**Homo sapiens TP53BP2 – Apoptosis-stimulating of p53 protein 2 [Q13625] (entries 1 to 218 of 437)**

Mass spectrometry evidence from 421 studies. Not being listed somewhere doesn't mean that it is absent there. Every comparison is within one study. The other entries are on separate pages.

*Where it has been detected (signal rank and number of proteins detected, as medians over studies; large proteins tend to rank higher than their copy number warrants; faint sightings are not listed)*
peripheral blood AML blasts — #290 of 5500 (1 study)
peripheral blood leukemia cells — #330 of 5500 (1 study)
embryoid bodies — #1200 of 7200 (1 study)
skin tumor — #1100 of 6500 (1 study)
renal proximal tubular epithelial cells (Homo sapiens with BK polyomavirus) — #1300 of 7500 (1 study)
renal proximal tubular epithelial cells — #1300 of 7500 (1 study)
DKFZ-BT40 cells — #1400 of 5600 (1 study)
JHOC-5 cells — #1600 of 6900 (2 studies, 1300 to 1900)
PNT1A cells — #1400 of 5300 (1 study)
cultured breast cell line — #1700 of 6900 (1 study)
K029A cells — #1700 of 6600 (1 study)
iPSC-derived retinal pigment epithelium — #1900 of 7600 (1 study)
kidney tubular epithelial cells — #2100 of 9200 (1 study)
hippocampus — #1700 of 5300 (1 study)
MEL202 R625G-DEG cells — #2100 of 7900 (1 study)
medulloblastoma tumor — #2200 of 8300 (1 study)
D283 Med cells — #2400 of 9600 (1 study)
ARPE-19 cells — #2300 of 8300 (1 study)
NCI-H929 cells — #2500 of 8500 (1 study)
NBL-S cells — #1700 of 3900 (1 study)
1321N1 cells — #2800 of 11000 (1 study)
KURAMOCHI cells — #2000 of 5100 (1 study)
SK-MEL-28 cells — #2900 of 11000 (1 study)
KM12C cells — #2300 of 6800 (1 study)
A-498 cells — #2400 of 7400 (1 study)
foreskin fibroblasts — #2400 of 7200 (1 study)
DKFZ-BT66 cells — #2200 of 5700 (1 study)
fibroblasts (Homo sapiens with Murine respirovirus) — #2500 of 7300 (1 study)
HFFF-TERT fibroblasts (Homo sapiens with Human betaherpesvirus 5) — #2400 of 7000 (2 studies, 2000 to 2800)
RKO cells — #2500 of 7100 (4 studies, 1800 to 3300)
metastatic pancreatic ductal adenocarcinoma tumor — #2500 of 7000 (1 study)
T24 cells — #2600 of 7700 (2 studies, 1900 to 3400)
LM2 cells — #2600 of 7400 (1 study)
MD55A3 cells — #2700 of 7700 (1 study)
HK-2 cells (Homo sapiens with Severe acute respiratory syndrome coronavirus 2) — #2000 of 4300 (1 study)
KM12SM cells — #2500 of 6700 (1 study)
HEK293 Flp-In cells — #2900 of 8400 (1 study)
Flp-In 293 cells — #2800 of 7700 (1 study)
hTERT RPE-1 cells — #2800 of 7800 (2 studies)
MRC-5 cells — #2200 of 4700 (2 studies, 1900 to 2500)
22Rv1 cells — #2500 of 6000 (2 studies, 640 to 4400)
MRC-5 cells (Homo sapiens with Simian adenovirus Y25 with Severe acute respiratory syndrome coronavirus 2) — #2500 of 5900 (1 study)
iPSC-derived dopaminergic neurons — #3000 of 8800 (1 study)
Huh7 cells (Homo sapiens with MERS coronavirus) — #2700 of 6900 (1 study)
143B cells — #2200 of 4500 (1 study)
fibroblasts (Homo sapiens with human cytomegalovirus) — #2700 of 6600 (1 study)
SW480 cells — #3000 of 7900 (5 studies, 1800 to 4200)
Ewing sarcoma cells — #2900 of 7300 (1 study)
VL-17A cells — #2700 of 6100 (1 study)
HFFF-TERT fibroblasts — #2800 of 6900 (2 studies, 2300 to 3300)
retinal pigment epithelium — #2900 of 7100 (1 study)
keratinocytes — #2100 of 3800 (1 study)
podocytes — #1700 of 2400 (1 study)
SU.86.86 cells — #3100 of 7900 (1 study)
HFFF-TERT fibroblasts (Homo sapiens with Vaccinia virus) — #2900 of 6900 (2 studies, 2300 to 3400)
Hs 578T cells — #2600 of 5500 (1 study)
skin organoid epidermis — #2900 of 7100 (1 study)
JJN-3 cells — #3200 of 8400 (1 study)
OECM-1 cells — #2800 of 6700 (1 study)
ovarian clear cell carcinoma cells — #2700 of 6100 (1 study)
BT-20 cells — #3200 of 8100 (1 study)
liver — #2800 of 6300 (2 studies, 1600 to 4100)
MDA-MB-468 cells — #3700 of 11000 (1 study)
RPTEC/TERT1 cells — #2300 of 4000 (1 study)
HEK293T cells — #2900 of 6400 (23 studies, middle half 2500 to 3400)
urothelial cells — #3100 of 7500 (1 study)
SNU-C5 cells (Homo sapiens with Escherichia coli) — #3500 of 9100 (1 study)
urothelial cells (Homo sapiens with BK polyomavirus) — #3100 of 7500 (1 study)
RCC4 cells — #2900 of 6300 (1 study)
SKOV3-IP1 cells — #2900 of 6300 (1 study)
SNU-387 cells — #2900 of 6300 (2 studies, 1200 to 4600)
SNU-C5 cells — #3300 of 8000 (1 study)
Hep3B2.1-7 cells — #3000 of 6600 (1 study)
hESC-derived organoids — #3100 of 7200 (1 study)
NT2-D1 cells — #2600 of 4800 (1 study)
HUVEC-CS cells — #2900 of 5900 (1 study)
stem cell-derived cerebral organoids — #2800 of 5600 (1 study)
A549 cells (Homo sapiens with Influenza B virus) — #2700 of 5300 (1 study)
ES-2 cells — #2600 of 4800 (1 study)
SW620 cells — #3200 of 7300 (2 studies, 2000 to 4500)
A549-ACE2 cells (Homo sapiens with Severe acute respiratory syndrome coronavirus 2) — #2900 of 5700 (2 studies, 2800 to 2900)
BT-549 cells — #3000 of 6100 (2 studies)
KM12 cells — #3100 of 6700 (1 study)
IGROV1 cells — #2700 of 5200 (1 study)
NALM-6 cells — #3400 of 8100 (1 study)
TIG-3 cells — #3100 of 6700 (1 study)
Kasumi-1 cells — #2500 of 4200 (1 study)
trophoblast stem cells — #2500 of 4400 (1 study)
WM239A cells — #3300 of 7200 (1 study)
A2780 cells — #3300 of 7300 (3 studies, 3100 to 4200)
U2OS cells — #3400 of 7500 (8 studies, middle half 3200 to 3800)
glioblastoma cells — #3300 of 7200 (3 studies, 2000 to 4100)
SNU-423 cells — #3200 of 6600 (1 study)
A549-ACE2 cells — #3000 of 5700 (2 studies, 2900 to 3000)
A549-hACE2 cells (Homo sapiens with Severe acute respiratory syndrome coronavirus 2) — #3200 of 6700 (1 study)
QBI-293 cells — #3300 of 7000 (1 study)
HaCaT cells (Homo sapiens with Human alphaherpesvirus 1) — #3000 of 5800 (1 study)
embryonic stem cells — #3400 of 7200 (5 studies, 2900 to 4600)
HT-29 cells — #3600 of 8300 (4 studies, 2600 to 3900)
OVSAHO cells — #2800 of 5000 (1 study)
dermal microvascular endothelial cells — #3300 of 6700 (2 studies, 2800 to 3700)
medulloblastoma — #3500 of 7700 (2 studies, 2100 to 4900)
BJ-5ta cells — #3200 of 6400 (1 study)
CA1 region of hippocampus — #2900 of 5300 (1 study)
nasal epithelium ALI culture (Homo sapiens with Severe acute respiratory syndrome coronavirus 2) — #2600 of 4300 (1 study)
dental pulp stem cells — #2700 of 4400 (1 study)
NLF cells — #2400 of 3600 (1 study)
HAP1 cells — #3400 of 7100 (8 studies, middle half 3100 to 3800)
NIH:OVCAR-3 cells — #2900 of 4900 (1 study)
A549-hACE2 cells — #3300 of 6700 (1 study)
low-grade serous ovarian carcinoma cell lines — #3000 of 5500 (1 study)
pancreas — #3200 of 6200 (1 study)
lung — #4100 of 9800 (2 studies, 2700 to 5400)
A1847 cells — #2700 of 4400 (1 study)
RC-K8 cells — #3700 of 7800 (1 study)
AGS cells — #3300 of 6500 (2 studies, 2300 to 4400)
MDA-MB-231 cells — #3300 of 6400 (14 studies, middle half 2900 to 4000)
T-REx-293 cells — #3500 of 7100 (2 studies, 3000 to 4000)
iPSC-derived astrocytes (Homo sapiens with JC polyomavirus) — #3600 of 7600 (1 study)
DU145 cells — #3300 of 6200 (2 studies, 3200 to 3400)
A549 cells (Homo sapiens with Simian adenovirus Y25 with Severe acute respiratory syndrome coronavirus 2) — #3300 of 6400 (1 study)
nasal epithelium ALI culture — #2700 of 4300 (1 study)
iPSC-derived neural cells — #3800 of 8300 (1 study)
HFFF2 cells (Homo sapiens with Human betaherpesvirus 5) — #3500 of 6800 (1 study)
adrenal gland — #3300 of 6300 (1 study)
skin — #2900 of 4800 (1 study)
mesenchymal stem cells — #3500 of 6900 (2 studies, 3400 to 3600)
COR-L24 cells — #3900 of 8500 (1 study)
HFFF2 cells — #3500 of 6700 (1 study)
PANC-1 cells — #3600 of 7200 (4 studies, 2600 to 4200)
aortic smooth muscle cells — #3100 of 5300 (1 study)
OVCAR-8 cells — #3400 of 6300 (2 studies, 2600 to 4200)
A549 cells — #3700 of 7400 (16 studies, middle half 3000 to 4100)
SW1990 cells — #3600 of 7000 (1 study)
HEK293 cells — #3600 of 7100 (29 studies, middle half 2700 to 4100)
HaCaT cells — #3900 of 8400 (3 studies, 2700 to 4300)
SK-OV-3 cells — #2800 of 4400 (2 studies, 2300 to 3300)
BeWo b30 cells — #2700 of 4000 (1 study)
HMC3 cells — #3900 of 8100 (2 studies, 3700 to 4100)
MM.1S cells — #3600 of 7000 (3 studies, 3000 to 3700)
induced pluripotent stem cells — #3800 of 7800 (12 studies, middle half 3500 to 4000)
KBM-7 cells — #3800 of 7500 (1 study)
T-ALL cells — #3800 of 7500 (1 study)
luminal progenitor cells — #3300 of 5800 (1 study)
Flp-In T-REx 293 cells — #4000 of 8300 (1 study)
H1299 cells — #3800 of 7500 (2 studies, 2800 to 4800)
thoracic aorta — #3600 of 6800 (1 study)
Mast97 cells — #4100 of 8700 (1 study)
A375 cells — #3800 of 7400 (6 studies, 830 to 4400)
prostate cancer cells — #4300 of 9600 (1 study)
Huh7 cells — #4000 of 8200 (5 studies, 2600 to 5300)
lymphoma cell lines — #4300 of 9100 (1 study)
iPSC-derived cardiomyocytes — #3600 of 6500 (3 studies, 2800 to 4400)
blood outgrowth endothelial cells — #4100 of 8300 (1 study)
bone marrow mesenchymal stem cells — #3300 of 5500 (2 studies, 2200 to 4400)
naive pluripotent stem cells — #3000 of 4300 (1 study)
OPM-2 cells — #4100 of 8100 (1 study)
NCI-H660 cells — #4400 of 9500 (1 study)
KYSE-270 cells — #4100 of 8300 (1 study)
SH-SY5Y cells — #4000 of 8000 (10 studies, middle half 3000 to 4400)
OVCAR-3 cells — #4200 of 8700 (2 studies, 3900 to 4600)
HUVEC — #4300 of 8900 (2 studies, 4000 to 4500)
iPSC-derived neuronal cells — #4000 of 7600 (1 study)
PC-3 cells — #3900 of 7200 (6 studies, 1300 to 5000)
MAST109 cells — #4300 of 8700 (1 study)
OE33 cells — #3400 of 5500 (1 study)
TT cells — #4200 of 8100 (1 study)
HCCLM3 cells — #3500 of 5800 (1 study)
stem cell-derived islets — #3200 of 4700 (1 study)
cortical organoids — #3200 of 4800 (1 study)
trophectoderm-like cells — #4300 of 8600 (1 study)
MelJuSo cells — #3800 of 6700 (1 study)
K562 cells — #4000 of 7500 (11 studies, middle half 3100 to 4600)
NCI-H1568 cells — #4000 of 7200 (1 study)
T47D cells — #3300 of 4800 (1 study)
CaOV3 cells — #3400 of 5000 (1 study)
valve interstitial cells — #4100 of 7600 (1 study)
kidney cortex — #3700 of 6200 (1 study)
U-87 MG cells — #4200 of 7900 (2 studies, 3800 to 4700)
liver endothelial cells — #4400 of 8400 (1 study)
pancreatic cancer cells — #4000 of 7000 (2 studies, 3700 to 4300)
giant cell tumor of bone cells — #4000 of 7000 (1 study)
DLD-1 cells — #4600 of 9300 (2 studies, 4400 to 4900)
lung endothelial cells — #4400 of 8500 (1 study)
iPSC-derived endothelial cells — #3900 of 6700 (1 study)
Panc 10.05 cells — #3600 of 5500 (1 study)
temporal cortex — #3500 of 5300 (1 study)
Caco-2 cells — #4000 of 6800 (3 studies, 2600 to 4800)
mesangial cells — #4000 of 6800 (1 study)
iPSC-derived midbrain progenitor cells — #4000 of 6700 (1 study)
cerebral organoids — #4000 of 6800 (3 studies, 3800 to 4000)
granulosa cells — #3700 of 5700 (1 study)
colorectal tumor — #4900 of 10000 (1 study)
dermal fibroblasts — #3800 of 5900 (3 studies, 3800 to 5800)
neural progenitor cells — #4200 of 7500 (2 studies, 3600 to 4900)
induced neurons — #4300 of 7600 (3 studies, 1100 to 5800)
THP-1 cells — #4000 of 6500 (2 studies, 3700 to 4200)
neural stem cells — #4500 of 8400 (2 studies, 4500 to 4600)
HPAC cells — #3900 of 6100 (1 study)
iPSC-derived neurons — #4300 of 7500 (2 studies, 3800 to 4800)
osteosarcoma cells — #4200 of 7100 (1 study)
fibroblasts — #4300 of 7300 (3 studies, 2400 to 4600)
brain endothelial cells — #4600 of 8500 (1 study)
mammary xenograft tumor (Homo sapiens with Mus musculus) — #4600 of 8300 (1 study)
lentoid bodies — #4700 of 8700 (1 study)
LS180 cells — #5200 of 11000 (1 study)
THP-1 macrophages — #4200 of 7100 (1 study)
GSC456 glioblastoma stem cells — #4200 of 7000 (1 study)
MCF10A cells — #4300 of 7400 (3 studies, 4000 to 4700)
SUM159PT cells — #4100 of 6400 (1 study)
MIA PaCa-2 cells — #4200 of 6800 (5 studies, 2700 to 5800)
HCT116 cells — #4500 of 7600 (10 studies, middle half 3900 to 4500)
iPSC-derived cardiac cells — #4200 of 6800 (1 study)
LNCaP cells — #4500 of 7700 (2 studies, 4300 to 4700)
cancer cell lines — #4400 of 7300 (1 study)
kidney tubulointerstitium — #4200 of 6800 (1 study)
articular chondrocytes — #4400 of 7200 (1 study)
aortic endothelial cells — #4800 of 8600 (1 study)